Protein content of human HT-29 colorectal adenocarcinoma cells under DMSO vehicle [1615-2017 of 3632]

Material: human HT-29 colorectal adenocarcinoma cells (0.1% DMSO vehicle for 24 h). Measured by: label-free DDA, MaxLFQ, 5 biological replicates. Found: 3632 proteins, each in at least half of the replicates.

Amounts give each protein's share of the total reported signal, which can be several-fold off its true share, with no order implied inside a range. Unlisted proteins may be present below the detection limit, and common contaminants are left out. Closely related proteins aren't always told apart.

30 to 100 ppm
- Actin-like protein 6A (ACTL6A) [O96019]
- Alpha-centractin (ACTR1A) [P61163]
- Alpha-aminoadipic semialdehyde dehydrogenase (ALDH7A1) [P49419]
- Anoctamin-1 (ANO1) [Q5XXA6]
- ATPase family AAA domain-containing protein 2 (ATAD2) [Q6PL18]
- Calcium-transporting ATPase type 2C member 1 (ATP2C1) [P98194]
- ATP synthase F(1) complex subunit delta, mitochondrial (ATP5F1D) [P30049]
- cDNA FLJ39696 fis, clone SMINT2011033, highly similar to Sorting and assembly machinery component 50 homolog (B3KUE6)
- Calpain small subunit 1 (CAPNS1) [P04632]
- CD2-associated protein (CD2AP) [Q9Y5K6]
- Centromere protein V (CENPV) [Q7Z7K6]
- H(+)/Cl(-) exchange transporter 7 (CLCN7) [P51798]
- Cytochrome c oxidase subunit 7A2-like, mitochondrial (COX7A2L) [O14548]
- Epithelial splicing regulatory protein 1 (D7PBN3)
- Lipoamide acyltransferase component of branched-chain alpha-keto acid dehydrogenase complex, mitochondrial (DBT) [P11182]
- Short-chain dehydrogenase/reductase 3 (DHRS3) [O75911]
- Dehydrogenase/reductase SDR family member 7 (DHRS7) [Q9Y394]
- Dehydrogenase/reductase SDR family member 7B (DHRS7B) [Q6IAN0]
- Ephrin-B1 (EFNB1) [P98172]
- EH domain-containing protein 4 (EHD4) [Q9H223]
- ER membrane protein complex subunit 3 (EMC3) [Q9P0I2]
- Epiplakin (EPPK1) [P58107]
- Protein FAM98A (FAM98A) [Q8NCA5]
- Fructose-1,6-bisphosphatase 1 (FBP1) [Q2TU34]
- Peptidyl-prolyl cis-trans isomerase FKBP3 (FKBP3) [Q00688]
- General transcription factor 3C polypeptide 2 (GTF3C2) [Q8WUA4]
- Importin-7 (IPO7) [O95373]
- DNA replication licensing factor MCM4 (MCM4) [P33991]
- Mesoderm-specific transcript homolog protein (MEST) [Q5EB52]
- Large ribosomal subunit protein mL53 (MRPL53) [Q96EL3]
- Small ribosomal subunit protein mS22 (MRPS22) [P82650]
- Myotrophin (MTPN) [P58546]
- Nicotinate phosphoribosyltransferase (NAPRT) [Q6XQN6]
- 60S ribosome subunit biogenesis protein NIP7 homolog (NIP7) [Q9Y221]
- Protein NipSnap homolog 3A (NIPSNAP3A) [Q9UFN0]
- ADP-sugar pyrophosphatase (NUDT5) [Q9UKK9]
- Nuclear pore complex protein Nup85 (NUP85) [Q9BW27]
- ATP-dependent 6-phosphofructokinase, muscle type (PFKM) [P08237]
- PHD finger protein 14 (PHF14) [O94880]
- GPI-anchor transamidase component PIGS (PIGS) [Q96S52]
- DNA-directed RNA polymerase, mitochondrial (POLRMT) [O00411]
- Serine/threonine-protein phosphatase 2A 56 kDa regulatory subunit delta isoform (PPP2R5D) [Q14738]
- Peroxiredoxin-like 2A (PRXL2A) [Q9BRX8]
- Proteasome subunit alpha type-3 (PSMA3) [P25788]
- Proteasome subunit alpha type-7 (PSMA7) [O14818]
- Proteasome activator complex subunit 2 (PSME2) [Q9UL46]
- Paraspeckle component 1 (PSPC1) [Q8WXF1]
- Protein tyrosine phosphatase type IVA 1 (PTP4A1) [Q93096]
- Peptidyl-tRNA hydrolase (PTRH1) [Q86Y79]
- Peroxisomal membrane protein 4 (PXMP4) [Q9Y6I8]
- mRNA export factor RAE1 (RAE1) [P78406]
- Ras-related protein Ral-B (RALB) [P11234]
- Regulator of microtubule dynamics protein 3 (RMDN3) [Q96TC7]
- Ribonucleoside-diphosphate reductase large subunit (RRM1) [P23921]
- RuvB-like 2 (RUVBL2) [Q9Y230]
- U4/U6.U5 tri-snRNP-associated protein 1 (SART1) [O43290]
- Protein SEC13 homolog (SEC13) [P55735]
- Mitochondrial ornithine transporter 1 (SLC25A15) [Q9Y619]
- UDP-galactose translocator (SLC35A2) [P78381]
- UDP-N-acetylglucosamine transporter (SLC35A3) [Q9Y2D2]
- Synaptosomal-associated protein 23 (SNAP23) [O00161]
- Gamma-synuclein (SNCG) [O76070]
- Protein SON (SON) [P18583]
- Nuclear autoantigen Sp-100 (SP100) [P23497]
- SRSF protein kinase 1 (SRPK1) [Q96SB4]
- Transcription elongation factor SPT5 (SUPT5H) [O00267]
- Thymocyte nuclear protein 1 (THYN1) [Q9P016]
- TIR domain-containing adapter molecule 2 (TICAM2) [Q86XR7]
- Transmembrane and ubiquitin-like domain-containing protein 1 (TMUB1) [Q9BVT8]
- Tumor protein p53-inducible protein 11 (TP53I11) [O14683]
- NEDD8-conjugating enzyme Ubc12 (UBE2M) [P61081]
- UDP-glucuronosyltransferase 1A6 (UGT1A6) [P19224]
- 2-hydroxyacylsphingosine 1-beta-galactosyltransferase (UGT8) [Q16880]
- Protein unc-45 homolog A (UNC45A) [Q9H3U1]
- Uracil-DNA glycosylase (UNG) [P13051]
- Regulator of nonsense transcripts 1 (UPF1) [Q92900]
- Probable U3 small nucleolar RNA-associated protein 11 (UTP11) [Q9Y3A2]
- WD repeat-containing protein 5 (WDR5) [P61964]
- DBIRD complex subunit ZNF326 (ZNF326) [Q5BKZ1]

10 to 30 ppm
- Mediator of DNA damage checkpoint protein 1 (A0A1U9XBB2)
- Krev interaction trapped protein 1 (A0A8I5KWQ7)
- Alanine--tRNA ligase, cytoplasmic (AARS1) [P49588]
- Abl interactor 1 (ABI1) [Q8IZP0]
- Acetyl-coenzyme A synthetase 2-like, mitochondrial (ACSS1) [Q9NUB1]
- Alpha-actinin-1 (ACTN1) [P12814]
- Alcohol dehydrogenase class-3 (ADH5) [P11766]
- 1-acyl-sn-glycerol-3-phosphate acyltransferase gamma (AGPAT3) [Q9NRZ7]
- Protein ELYS (AHCTF1) [Q8WYP5]
- GDP-Man:Man(3)GlcNAc(2)-PP-Dol alpha-1,2-mannosyltransferase (ALG11) [Q2TAA5]
- Dolichyl pyrophosphate Glc1Man9GlcNAc2 alpha-1,3-glucosyltransferase (ALG8) [Q9BVK2]
- Alpha-1,2-mannosyltransferase ALG9 (ALG9) [Q9H6U8]
- Ankyrin repeat and KH domain-containing protein 1 (ANKHD1) [Q8IWZ3]
- Annexin A10 (ANXA10) [Q9UJ72]
- AP-2 complex subunit alpha-1 (AP2A1) [O95782]
- Apoptosis inhibitor 5 (API5) [Q9BZZ5]
- ADP-ribosylation factor-like protein 6-interacting protein 4 (ARL6IP4) [Q66PJ3]
- Activating signal cointegrator 1 complex subunit 3 (ASCC3) [Q8N3C0]
- V-type proton ATPase catalytic subunit A (ATP6V1A) [P38606]
- Transmembrane 9 superfamily member (B7Z6C9)
- BAR/IMD domain-containing adapter protein 2 (BAIAP2) [Q9UQB8]
- Bromodomain adjacent to zinc finger domain protein 2A (BAZ2A) [Q9UIF9]
- B-cell receptor-associated protein 29 (BCAP29) [Q9UHQ4]
- BH3-interacting domain death agonist (BID) [P55957]
- Nucleosome-remodeling factor subunit BPTF (BPTF) [Q12830]
- BRO1 domain-containing protein BROX (BROX) [Q5VW32]
- Bystin (BYSL) [Q13895]
- eIF5-mimic protein 1 (BZW2) [Q9Y6E2]
- Glycoprotein-N-acetylgalactosamine 3-beta-galactosyltransferase 1 (C1GALT1) [Q9NS00]
- Complement component 1 Q subcomponent-binding protein, mitochondrial (C1QBP) [Q07021]
- Carbonyl reductase [NADPH] 1 (CBR1) [P16152]
- Chromobox protein homolog 1 (CBX1) [P83916]
- Chromobox protein homolog 5 (CBX5) [P45973]
- Cell division cycle and apoptosis regulator protein 1 (CCAR1) [Q8IX12]
- Coiled-coil domain-containing protein 124 (CCDC124) [Q96CT7]
- Coiled-coil domain-containing protein 71L (CCDC71L) [Q8N9Z2]
- Coiled-coil domain-containing protein 9 (CCDC9) [Q9Y3X0]
- Parafibromin (CDC73) [Q6P1J9]
- Tumor suppressor ARF (CDKN2A) [Q8N726]
- Phosphatidate cytidylyltransferase 1 (CDS1) [Q92903]
- CUGBP Elav-like family member 1 (CELF1) [Q92879]
- Cyclic GMP-AMP synthase (CGAS) [Q8N884]
- Charged multivesicular body protein 1A (CHMP1A) [F5H875]
- Cysteine and histidine-rich domain-containing protein 1 (CHORDC1) [Q9UHD1]
- Cytoskeleton-associated protein 4 (CKAP4) [Q07065]
- Mitochondrial disaggregase (CLPB) [Q9H078]
- Clustered mitochondria protein homolog (CLUH) [O75153]
- COX assembly mitochondrial protein 2 homolog (CMC2) [Q9NRP2]
- Cytosolic non-specific dipeptidase (CNDP2) [Q96KP4]
- Procollagen galactosyltransferase 1 (COLGALT1) [Q8NBJ5]
- Coatomer subunit epsilon (COPE) [O14579]
- COP9 signalosome complex subunit 8 (COPS8) [Q99627]
- Coronin-1C (CORO1C) [Q9ULV4]
- Coronin-2A (CORO2A) [Q92828]
- Carnitine O-acetyltransferase (CRAT) [P43155]
- Cysteine-rich protein 2 (CRIP2) [P52943]
- Casein kinase II subunit alpha' (CSNK2A2) [P19784]
- Cleavage stimulation factor subunit 1 (CSTF1) [Q05048]
- Transcriptional repressor CTCF (CTCF) [P49711]
- Beta-catenin-like protein 1 (CTNNBL1) [Q8WYA6]
- CTP synthase 1 (CTPS1) [P17812]
- Lysosomal protective protein (CTSA) [P10619]
- Cullin-4A (CUL4A) [Q13619]
- Cytoplasmic FMR1-interacting protein 1 (CYFIP1) [Q7L576]
- Cysteine-rich and transmembrane domain-containing protein 1 (CYSTM1) [Q9H1C7]
- Drebrin-like protein (DBNL) [Q9UJU6]
- Dephospho-CoA kinase domain-containing protein (DCAKD) [Q8WVC6]
- L-xylulose reductase (DCXR) [Q7Z4W1]
- N(G),N(G)-dimethylarginine dimethylaminohydrolase 1 (DDAH1) [O94760]
- DDRGK domain-containing protein 1 (DDRGK1) [Q96HY6]
- D-dopachrome decarboxylase-like protein (DDTL) [A6NHG4]
- ATP-dependent RNA helicase DDX24 (DDX24) [Q9GZR7]
- ATP-dependent RNA helicase DDX50 (DDX50) [Q9BQ39]
- ATP-dependent RNA helicase DDX51 (DDX51) [Q8N8A6]
- ATP-dependent RNA helicase DDX54 (DDX54) [Q8TDD1]
- Probable ATP-dependent RNA helicase DDX60 (DDX60) [Q8IY21]
- Sphingolipid delta(4)-desaturase/C4-monooxygenase DES2 (DEGS2) [Q6QHC5]
- ATP-dependent DNA/RNA helicase DHX36 (DHX36) [Q9H2U1]
- Dihydrolipoyllysine-residue succinyltransferase component of 2-oxoglutarate dehydrogenase complex, mitochondrial (DLST) [P36957]
- DnaJ homolog subfamily B member 12 (DNAJB12) [Q9NXW2]
- DnaJ homolog subfamily C member 2 (DNAJC2) [Q99543]
- DnaJ homolog subfamily C member 9 (DNAJC9) [Q8WXX5]
- Dynamin-1 (DNM1) [Q05193]
- Thymidylate kinase (DTYMK) [P23919]
- Cytoplasmic dynein 1 intermediate chain 2 (DYNC1I2) [Q13409]
- Dynein light chain 2, cytoplasmic (DYNLL2) [Q96FJ2]
- Evolutionarily conserved signaling intermediate in Toll pathway, mitochondrial (ECSIT) [Q9BQ95]
- ETS homologous factor (EHF) [Q9NZC4]
- Eukaryotic translation initiation factor 1 (EIF1) [P41567]
- Eukaryotic translation initiation factor 3 subunit F (EIF3F) [O00303]
- Eukaryotic translation initiation factor 3 subunit H (EIF3H) [O15372]
- Eukaryotic initiation factor 4A-II (EIF4A2) [Q14240]
- Eukaryotic translation initiation factor 4 gamma 2 (EIF4G2) [P78344]
- Eukaryotic translation initiation factor 6 (EIF6) [P56537]
- ETS-related transcription factor Elf-3 (ELF3) [P78545]
- Elongin-A (ELOA) [Q14241]
- Elongin-B (ELOB) [Q15370]
- ER membrane protein complex subunit 2 (EMC2) [Q15006]
- ER membrane protein complex subunit 4 (EMC4) [Q5J8M3]
- ER membrane protein complex subunit 6 (EMC6) [Q9BV81]
- Epidermal growth factor receptor kinase substrate 8-like protein 3 (EPS8L3) [Q8TE67]
- ERO1-like protein alpha (ERO1A) [Q96HE7]
- Histone-lysine N-methyltransferase EZH2 (EZH2) [Q15910]
- Protein FAM50A (FAM50A) [Q14320]
- Fatty acyl-CoA reductase 2 (FAR2) [Q96K12]
- Farnesyl pyrophosphate synthase (FDPS) [P14324]
- Fragile X messenger ribonucleoprotein 1 (FMR1) [Q06787]
- FUN14 domain-containing protein 2 (FUNDC2) [Q9BWH2]
- Alpha-(1,3)-fucosyltransferase 4 (FUT4) [P22083]
- RNA-binding protein FXR1 (FXR1) [P51114]
- Gamma-aminobutyric acid receptor-associated protein (GABARAP) [O95166]
- N-acetylgalactosaminyltransferase 7 (GALNT7) [Q86SF2]
- Transcriptional repressor p66-alpha (GATAD2A) [Q86YP4]
- GTP cyclohydrolase 1 feedback regulatory protein (GCHFR) [P30047]
- Beta-galactosidase-1-like protein 2 (GLB1L2) [Q8IW92]
- Glutaminase kidney isoform, mitochondrial (GLS) [O94925]
- GDP-mannose 4,6 dehydratase (GMDS) [O60547]
- Guanine nucleotide-binding protein G(I)/G(S)/G(O) subunit gamma-12 (GNG12) [Q9UBI6]
- Guanine nucleotide-binding protein G(I)/G(S)/G(O) subunit gamma-5 (GNG5) [P63218]
- Glycogen synthase kinase-3 beta (GSK3B) [P49841]
- Glutathione reductase, mitochondrial (GSR) [P00390]
- Histone H2B type 1-L (H2BC13) [Q99880]
- Very-long-chain (3R)-3-hydroxyacyl-CoA dehydratase 2 (HACD2) [Q6Y1H2]
- Histone acetyltransferase type B catalytic subunit (HAT1) [O14929]
- Vigilin (HDLBP) [Q00341]
- Isocitrate dehydrogenase [NAD] subunit beta, mitochondrial (IDH3B) [O43837]
- Interferon-induced transmembrane protein 1 (IFITM1) [P13164]
- U3 small nucleolar ribonucleoprotein protein IMP4 (IMP4) [Q96G21]
- Inosine-5'-monophosphate dehydrogenase 2 (IMPDH2) [P12268]
- IST1 homolog (IST1) [P53990]
- Integrin beta-1 (ITGB1) [P05556]
- Histone acetyltransferase KAT7 (KAT7) [O95251]
- Lysine-specific demethylase 2A (KDM2A) [Q9Y2K7]
- Kynurenine--oxoglutarate transaminase 3 (KYAT3) [Q6YP21]
- Lysosome-associated membrane glycoprotein 1 (LAMP1) [P11279]
- Ragulator complex protein LAMTOR2 (LAMTOR2) [Q9Y2Q5]
- La-related protein 7 (LARP7) [Q4G0J3]
- LETM1 domain-containing protein 1 (LETMD1) [Q6P1Q0]
- Protein LLP homolog (LLPH) [Q9BRT6]
- Lipopolysaccharide-responsive and beige-like anchor protein (LRBA) [P50851]
- Leucine-rich repeat-containing protein 47 (LRRC47) [Q8N1G4]
- Complex III assembly factor LYRM7 (LYRM7) [Q5U5X0]
- Cation-dependent mannose-6-phosphate receptor (M6PR) [P20645]
- Protein MAK16 homolog (MAK16) [Q9BXY0]
- E3 ubiquitin-protein ligase MARCHF5 (MARCHF5) [Q9NX47]
- Malonyl-CoA-acyl carrier protein transacylase, mitochondrial (MCAT) [Q8IVS2]
- DNA replication licensing factor MCM2 (MCM2) [P49736]
- Calcium uniporter protein, mitochondrial (MCU) [Q8NE86]
- Midasin (MDN1) [Q9NU22]
- Mitochondrial fission factor (MFF) [Q9GZY8]
- Calcium uptake protein 2, mitochondrial (MICU2) [Q8IYU8]
- Mitotic interactor and substrate of PLK1 (MISP) [Q8IVT2]
- Proliferation marker protein Ki-67 (MKI67) [P46013]
- Large ribosomal subunit protein uL18m (MRPL18) [Q9H0U6]
- Large ribosomal subunit protein bL33m (MRPL33) [O75394]
- Large ribosomal subunit protein mL42 (MRPL42) [Q9Y6G3]
- Large ribosomal subunit protein mL46 (MRPL46) [Q9H2W6]
- Large ribosomal subunit protein mL48 (MRPL48) [Q96GC5]
- Large ribosomal subunit protein mL51 (MRPL51) [Q4U2R6]
- Small ribosomal subunit protein uS12m (MRPS12) [O15235]
- Small ribosomal subunit protein mS27 (MRPS27) [Q92552]
- ATP synthase F(0) complex subunit 8 (MT-ATP8) [P03928]
- Nck-associated protein 1 (NCKAP1) [Q9Y2A7]
- NADH dehydrogenase [ubiquinone] 1 beta subcomplex subunit 7 (NDUFB7) [P17568]
- Neurofibromin (NF1) [P21359]
- Na(+)/H(+) exchange regulatory cofactor NHE-RF2 (NHERF2) [Q15599]
- Omega-amidase NIT2 (NIT2) [Q9NQR4]
- Nucleoside diphosphate kinase A (NME1) [P15531]
- Nucleolar complex protein 3 homolog (NOC3L) [Q8WTT2]
- Nucleolar complex protein 4 homolog (NOC4L) [Q9BVI4]
- Nucleolar protein 11 (NOL11) [Q9H8H0]
- Nucleoplasmin-3 (NPM3) [O75607]
- Nurim (NRM) [Q8IXM6]
- Vesicle-fusing ATPase (NSF) [P46459]
- Nucleobindin-1 (NUCB1) [Q02818]
- Nuclear ubiquitous casein and cyclin-dependent kinase substrate 1 (NUCKS1) [Q9H1E3]
- Nuclear pore complex protein Nup155 (NUP155) [O75694]
- Nuclear pore complex protein Nup205 (NUP205) [Q92621]
- Nucleoporin NUP35 (NUP35) [Q8NFH5]
- 2'-5'-oligoadenylate synthase-like protein (OASL) [Q15646]
- Protein odr-4 homolog (ODR4) [Q5SWX8]
- Platelet-activating factor acetylhydrolase IB subunit alpha1 (PAFAH1B3) [Q15102]
- Pterin-4-alpha-carbinolamine dehydratase (PCBD1) [P61457]
- Poly(rC)-binding protein 3 (PCBP3) [P57721]
- PCI domain-containing protein 2 (PCID2) [Q5JVF3]
- Programmed cell death protein 5 (PDCD5) [O14737]
- Protein disulfide-isomerase A5 (PDIA5) [Q14554]
- Sister chromatid cohesion protein PDS5 homolog A (PDS5A) [Q29RF7]
- PDZ domain-containing protein 8 (PDZD8) [Q8NEN9]
- Membrane-associated progesterone receptor component 2 (PGRMC2) [O15173]
- PHD finger protein 6 (PHF6) [Q8IWS0]
- GPI ethanolamine phosphate transferase 3, catalytic subunit (PIGO) [Q8TEQ8]
- Phosphatidylserine decarboxylase proenzyme, mitochondrial (PISD) [Q9UG56]
- Pleckstrin homology domain-containing family A member 6 (PLEKHA6) [Q9Y2H5]
- Mitochondrial-processing peptidase subunit beta (PMPCB) [O75439]
- Bifunctional polynucleotide phosphatase/kinase (PNKP) [Q96T60]
- GDP-fucose protein O-fucosyltransferase 1 (POFUT1) [Q9H488]
- DNA-directed RNA polymerase II subunit RPB2 (POLR2B) [P30876]
- Peptidyl-prolyl cis-trans isomerase C (PPIC) [P45877]
- Peptidyl-prolyl cis-trans isomerase-like 1 (PPIL1) [Q9Y3C6]
- Protoporphyrinogen oxidase (PPOX) [P50336]
- Serine/threonine-protein phosphatase PP1-beta catalytic subunit (PPP1CB) [P62140]
- PRA1 family protein 2 (PRAF2) [O60831]
- 5'-AMP-activated protein kinase catalytic subunit alpha-1 (PRKAA1) [Q13131]
- Glucosidase 2 subunit beta (PRKCSH) [P14314]
- Pre-mRNA-splicing factor 38A (PRPF38A) [Q8NAV1]
- Proteasome subunit beta type-3 (PSMB3) [P49720]
- Proteasome subunit beta type-7 (PSMB7) [Q99436]
- 26S proteasome regulatory subunit 6A (PSMC3) [P17980]
- 26S proteasome non-ATPase regulatory subunit 1 (PSMD1) [Q99460]
- 26S proteasome non-ATPase regulatory subunit 13 (PSMD13) [Q9UNM6]
- Proteasome activator complex subunit 3 (PSME3) [P61289]
- Prostaglandin E synthase 3 (PTGES3) [Q15185]
- Tyrosine-protein phosphatase non-receptor type 11 (PTPN11) [Q06124]
- Transcriptional regulator protein Pur-beta (PURB) [Q96QR8]
- Periodic tryptophan protein 2 homolog (PWP2) [Q15269]
- Apoptosis-associated speck-like protein containing a CARD (PYCARD) [Q9ULZ3]
- Ras-related protein Rab-13 (RAB13) [P51153]
- Ras-related protein Rab-18 (RAB18) [Q9NP72]
- Ras-related protein Rab-5A (RAB5A) [P20339]
- Double-strand-break repair protein rad21 homolog (RAD21) [O60216]
- E3 SUMO-protein ligase RanBP2 (RANBP2) [P49792]
- Histone-binding protein RBBP4 (RBBP4) [Q09028]
- RNA-binding protein 10 (RBM10) [P98175]
- RNA-binding protein 12B (RBM12B) [Q8IXT5]
- Pre-mRNA-splicing factor RBM22 (RBM22) [Q9NW64]
- RNA binding motif protein, X-linked-like-1 (RBMXL1) [Q96E39]
- RCC1-like G exchanging factor-like protein (RCC1L) [Q96I51]
- RNA 3'-terminal phosphate cyclase-like protein (RCL1) [Q9Y2P8]
- Reticulocalbin-1 (RCN1) [Q15293]
- Retinol dehydrogenase 10 (RDH10) [Q8IZV5]
- RNA exonuclease 4 (REXO4) [Q9GZR2]
- Replication factor C subunit 5 (RFC5) [P40937]
- GTP-binding protein Rheb (RHEB) [Q15382]
- Rho-related GTP-binding protein RhoF (RHOF) [Q9HBH0]
- Aminopeptidase B (RNPEP) [Q9H4A4]
- Rho-associated protein kinase 2 (ROCK2) [O75116]
- Replication protein A 32 kDa subunit (RPA2) [P15927]
- Ribosome-binding protein 1 (RRBP1) [Q9P2E9]
- Ras-responsive element-binding protein 1 (RREB1) [Q92766]
- RRP15-like protein (RRP15) [Q9Y3B9]
- Protein S100-A13 (S100A13) [Q99584]
- Protein S100-A8 (S100A8) [P05109]
- Sterile alpha motif domain-containing protein 9 (SAMD9) [Q5K651]
- Deoxynucleoside triphosphate triphosphohydrolase SAMHD1 (SAMHD1) [Q9Y3Z3]
- SR-related and CTD-associated factor 4 (SCAF4) [O95104]
- N-terminal kinase-like protein (SCYL1) [Q96KG9]
- Protein SDA1 homolog (SDAD1) [Q9NVU7]
- Mitochondrial thiamine pyrophosphate carrier (SLC25A19) [Q9HC21]
- Long-chain fatty acid transport protein 4 (SLC27A4) [Q6P1M0]
- Acetyl-coenzyme A transporter 1 (SLC33A1) [O00400]
- CMP-sialic acid transporter (SLC35A1) [P78382]
- Solute carrier family 35 member E1 (SLC35E1) [Q96K37]
- Sodium-coupled neutral amino acid symporter 1 (SLC38A1) [Q9H2H9]
- Sodium-coupled neutral amino acid transporter 5 (SLC38A5) [Q8WUX1]
- Anion exchange protein 2 (SLC4A2) [P04920]
- Cystine/glutamate transporter (SLC7A11) [Q9UPY5]
- STE20-like serine/threonine-protein kinase (SLK) [Q9H2G2]
- Sorting nexin-12 (SNX12) [Q9UMY4]
- SPATS2-like protein (SPATS2L) [Q9NUQ6]
- Maspardin (SPG21) [Q9NZD8]
- SPRY domain-containing protein 4 (SPRYD4) [Q8WW59]
- Proto-oncogene tyrosine-protein kinase Src (SRC) [P12931]
- Sorcin (SRI) [P30626]
- Serine/arginine-rich splicing factor 4 (SRSF4) [Q08170]
- Serine/arginine-rich splicing factor 5 (SRSF5) [Q13243]
- Serine-threonine kinase receptor-associated protein (STRAP) [Q9Y3F4]
- Syntaxin-5 (STX5) [Q13190]
- Syntaxin-binding protein 2 (STXBP2) [Q15833]
- Succinate--CoA ligase [ADP-forming] subunit beta, mitochondrial (SUCLA2) [Q9P2R7]
- SURP and G-patch domain-containing protein 2 (SUGP2) [Q8IX01]
- ATP-dependent RNA helicase SUPV3L1, mitochondrial (SUPV3L1) [Q8IYB8]
- Surfeit locus protein 6 (SURF6) [O75683]
- Translational activator of cytochrome c oxidase 1 (TACO1) [Q9BSH4]
- Transcription initiation factor TFIID subunit 5 (TAF5) [Q15542]
- Tapasin (TAPBP) [O15533]
- Threonine--tRNA ligase, mitochondrial (TARS2) [Q9BW92]
- Tax1-binding protein 3 (TAX1BP3) [O14907]
- TBC1 domain family member 10B (TBC1D10B) [Q4KMP7]
- F-box-like/WD repeat-containing protein TBL1XR1 (TBL1XR1) [Q9BZK7]
- Transcription elongation factor A protein 1 (TCEA1) [P23193]
- Transcription elongation regulator 1 (TCERG1) [O14776]
- Transcription factor 7-like 2 (TCF7L2) [Q9NQB0]
- Dimethyladenosine transferase 2, mitochondrial (TFB2M) [Q9H5Q4]
- Mitochondrial import inner membrane translocase subunit TIM44 (TIMM44) [O43615]
- Complex I assembly factor TIMMDC1, mitochondrial (TIMMDC1) [Q9NPL8]
- Metalloproteinase inhibitor 1 (TIMP1) [P01033]
- Tight junction protein 1 (TJP1) [Q07157]
- Thymidine kinase, cytosolic (TK1) [P04183]
- Talin-1 (TLN1) [Q9Y490]
- Translation machinery-associated protein 7 (TMA7) [Q9Y2S6]
- Transmembrane channel-like protein 5 (TMC5) [Q6UXY8]
- Transmembrane protein 120A (TMEM120A) [Q9BXJ8]
- Transmembrane protein 135 (TMEM135) [Q86UB9]
- Transmembrane protein 161A (TMEM161A) [Q9NX61]
- Transmembrane protein 245 (TMEM245) [Q9H330]
- Transmembrane protein 70, mitochondrial (TMEM70) [Q9BUB7]
- Transmembrane protein 87A (TMEM87A) [Q8NBN3]
- Transmembrane protein with metallophosphoesterase domain (TMPPE) [Q6ZT21]
- Mitochondrial import receptor subunit TOM7 homolog (TOMM7) [Q9P0U1]
- Torsin-1B (TOR1B) [O14657]
- Nucleoprotein TPR (TPR) [P12270]
- Telomerase RNA component interacting RNase (TRIR) [Q9BQ61]
- Thioredoxin domain-containing protein 17 (TXNDC17) [Q9BRA2]
- Regulator of nonsense transcripts 3B (UPF3B) [Q9BZI7]
- Ubiquinol-cytochrome c reductase complex assembly factor 1 (UQCC1) [Q9NVA1]
- Ubiquitin carboxyl-terminal hydrolase 10 (USP10) [Q14694]
- Ubiquitin carboxyl-terminal hydrolase 39 (USP39) [Q53GS9]
- Ubiquitin carboxyl-terminal hydrolase 5 (USP5) [P45974]
- Ubiquitin carboxyl-terminal hydrolase 7 (USP7) [Q93009]
- U3 small nucleolar RNA-associated protein 14 homolog A (UTP14A) [Q9BVJ6]
- Small subunit processome component 20 homolog (UTP20) [O75691]
- Prefoldin subunit 3 (VBP1) [P61758]
- Serine/threonine-protein kinase VRK1 (VRK1) [A0A7P0Z445]
- Actin-binding protein WASF2 (WASF2) [Q9Y6W5]
- DNA repair protein complementing XP-C cells (XPC) [Q01831]
- glyceraldehyde-3-phosphate dehydrogenase (NADP(+)) (phosphorylating) (YA61) [Q9NZ23]
- ATP-dependent zinc metalloprotease YME1L1 (YME1L1) [Q96TA2]
- YTH domain-containing family protein 2 (YTHDF2) [Q9Y5A9]
- Zinc finger CCCH-type antiviral protein 1 (ZC3HAV1) [Q7Z2W4]
- Zinc finger RNA-binding protein (ZFR) [Q96KR1]
- Zinc finger protein 384 (ZNF384) [Q8TF68]
- Zinc finger protein 787 (ZNF787) [Q6DD87]
- Zinc finger protein 888 (ZNF888) [P0CJ79]